== Rhodotorula toruloides RHTO_04786 (T-complex protein 1 subunit theta) ==

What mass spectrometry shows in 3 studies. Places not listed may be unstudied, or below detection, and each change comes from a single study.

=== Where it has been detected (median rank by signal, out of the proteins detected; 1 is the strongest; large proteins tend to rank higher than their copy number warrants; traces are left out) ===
- cultured cells	no. 360 of 2800 (3 studies, 340 to 370)

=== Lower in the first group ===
- 120 h stationary phase vs 48 h exponential phase — Rhodotorula toruloides cells grown on xylose in batch bioreactors — 1.7-fold (n=3)
- 168 h late stationary phase vs 48 h exponential phase — Rhodotorula toruloides cells grown on xylose in batch bioreactors — 1.6-fold (n=3)